Protein MMS22-like (Mms22l) in Rattus norvegicus [D3ZS39]

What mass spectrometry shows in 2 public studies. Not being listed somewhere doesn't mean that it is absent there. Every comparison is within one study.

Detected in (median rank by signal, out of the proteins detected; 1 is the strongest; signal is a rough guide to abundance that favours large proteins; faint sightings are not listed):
INS-1E cells  no. 5000 of 10000 (1 study)
heart primordium  no. 4900 of 7200 (1 study)

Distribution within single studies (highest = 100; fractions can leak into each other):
fractions of INS-1E cells: nucleus 100, cytoplasm 54, whole 42, membranes 26

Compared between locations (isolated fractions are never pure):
Rattus norvegicus INS-1E cells | membrane fraction vs total lysate | 2x lower (n=3)
Rattus norvegicus INS-1E cells | nucleus vs total lysate | 2.2x higher (n=3)